Gallus gallus Uncharacterized protein (TNNI1)

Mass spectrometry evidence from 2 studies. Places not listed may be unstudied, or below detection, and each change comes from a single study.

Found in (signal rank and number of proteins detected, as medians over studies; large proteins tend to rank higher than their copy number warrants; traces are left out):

breast muscle  no. 120 of 400 (1 study)
chondrogenic micromass culture  no. 3100 of 5900 (1 study)

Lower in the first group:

day 15 vs day 1 of chondrogenic culture [chondrogenic micromass cultures from chicken embryonic limb bud chondroprogenitor cells]: quantified only in Day 1 (n=3)